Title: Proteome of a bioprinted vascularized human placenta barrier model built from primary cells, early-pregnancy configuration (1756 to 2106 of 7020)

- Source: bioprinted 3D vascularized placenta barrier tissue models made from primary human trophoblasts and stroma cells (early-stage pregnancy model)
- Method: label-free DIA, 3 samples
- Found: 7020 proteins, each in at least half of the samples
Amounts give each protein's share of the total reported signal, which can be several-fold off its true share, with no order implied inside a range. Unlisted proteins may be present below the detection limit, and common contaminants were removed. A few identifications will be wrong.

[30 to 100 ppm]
- ABCC1
- ABCD3
- ABCF2
- ABCF3
- ABHD12
- ACE
- ACSS1
- AGFG1
- AGPAT5
- AHCYL1
- AIP
- AK2
- AKR7A2
- ALCAM
- ALDH16A1
- ALDH6A1
- ALG5
- AP3S1
- ARIH1
- ARL3
- ARL8B
- ARMC8
- ARMC9
- ARPC5
- ASAP2
- ASMTL
- ATAD3A
- ATP2B1
- ATP5ME
- ATP5PD
- AVEN
- BAG6
- BCL2L13
- BLVRB
- BMP1
- CARM1
- CASP7
- CC2D1A
- CCN2
- CD2AP
- CDIPT
- CHP1
- CLASP1
- CLEC3B
- CLINT1
- CLU
- CMBL
- COASY
- COG2
- COG4
- COPS7A
- COX20
- COX5B
- CRELD1
- CROT
- CSK
- CSTF3
- CTNNBL1
- CYCS
- CYGB
- CYP2S1
- CYP51A1
- DAG1
- DBNL
- DBT
- DCPS
- DCTN2
- DDAH1
- DDX49
- DNAJA3
- DNAJB4
- DOCK1
- DOCK7
- DPM1
- DRG2
- DSE
- ECHDC1
- ECI2
- ECM1
- EEF1E1
- EEFSEC
- EIF2AK2
- EIF2B2
- EIF2B5
- ELMOD2
- ELP2
- EMC2
- EMC7
- EMD
- EML3
- ERLIN2
- ERP29
- EXTL3
- F10
- FAHD1
- FAM20B
- FAM98A
- FAT1
- FEN1
- FHIP2A
- FHL1
- FKBP15
- FKBP7
- FMNL2
- FNBP1L
- FRYL
- FSTL3
- FUCA2
- G3BP2
- GAK
- GALM
- GCLM
- GDE1
- GIMAP8
- GIPC1
- GIT2
- GLDC
- GM2A
- GNAI1
- GNAI3
- GNAQ
- GNPDA1
- GNPNAT1
- GOT1
- GPX4
- GRB10
- GSDMD
- GSR
- GTF3C4
- HDGF
- HIP1R
- HMGA1
- HMGCL
- HNRNPA0
- HNRNPH1
- HSD17B1
- HSDL2
- HTRA3
- HTT
- ICAM2
- IDH3A
- IDH3G
- IDI1
- IFITM3
- IST1
- ITIH5
- KHSRP
- KIF2A
- KIFBP
- KPNA3
- LDLR
- LGALS3BP
- LMAN2L
- LNPK
- LRP2
- LRRC1
- LRRC57
- LSM2
- LUM
- LYN
- MAD2L1
- MAGED2
- MAGT1
- MAP2K4
- MAPRE2
- MAST4
- MCM2
- MCTS1
- ME1
- MESD
- METAP1
- METTL3
- MFN2
- MGAT1
- MGST1
- MICAL1
- MMRN2
- MMUT
- MOB4
- MON2
- MRE11
- MSH6
- MTA2
- MTX1
- MX1
- MYG1
- MYO18A
- MYO9B
- NAA50
- NAPRT
- NAT10
- NAXE
- NDRG3
- NDUFA13
- NDUFC2
- NECAP2
- NECTIN2
- NEDD8
- NIT1
- NME2
- NMES1
- NOP2
- NOS3
- NPEPL1
- NSFL1C
- NT5C
- NT5DC1
- NUDT2
- NUF2
- OAS3
- OCRL
- OSBPL9
- P3H4
- PACS1
- PAIP1
- PALM2AKAP2
- PARP14
- PBXIP1
- PDPK1
- PDPR
- PDS5B
- PEG3
- PEX11B
- PGRMC1
- PIEZO1
- PIGT
- PIK3R4
- PLAU
- PLAUR
- PLBD2
- PLXNA2
- PNPLA6
- POLR2A
- PPM1A
- PPP1R13L
- PPP2R5A
- PPP2R5D
- PPP2R5E
- PPP4C
- PRKAR2B
- PRPF3
- PRPF4
- PSMB6
- PSMB7
- PSME4
- PSMF1
- PTTG1IP
- PYCR1
- Q6ZSR9 (Uncharacterized protein FLJ45252)
- QSOX1
- RAB12
- RAB23
- RAB5A
- RABL6
- RAI14
- RALGAPA2
- RAPGEF2
- RASIP1
- RBMS1
- RCN3
- RDH11
- RELCH
- RER1
- REXO2
- RFC1
- RPS23
- RPS6KA3
- RRM2B
- RRP12
- SAMM50
- SCAMP2
- SCYL2
- SDCBP
- SEPTIN10
- SF3A3
- SHTN1
- SLC12A4
- SLC25A12
- SLC25A20
- SLC30A1
- SLC35B2
- SLC5A6
- SMARCA1
- SMU1
- SNAP23
- SNX3
- SORD
- SORT1
- SPART
- SPCS1
- SPR
- SRI
- SRP14
- STAT6
- STRN3
- STX5
- SUB1
- SYNE1
- TBC1D23
- TBK1
- TCAF1
- TCIRG1
- THOC5
- THUMPD1
- TIGAR
- TIMM50
- TIPRL
- TKFC
- TMED1
- TMED3
- TMX2
- TNKS1BP1
- TNPO2
- TNPO3
- TNS1
- TNS3
- TOR1AIP2
- TP53BP1
- TPMT
- TRA2B
- TRIM21
- TRIM29
- TRIO
- TRNT1
- TSFM
- TSPAN14
- TTC7B
- TUBA1A
- TUBGCP2
- U2SURP
- UACA
- UBA5
- UBAC2
- UBE2Z
- UBE4A
- UBE4B
- UBR1
- UFM1
- UQCR10
- USP39
- USP8
- VAMP7
- VCPIP1
- VPS18
- VPS35L
- VPS36
- WDR44
- XRN2
- ZFYVE19
- ZW10
- ZYX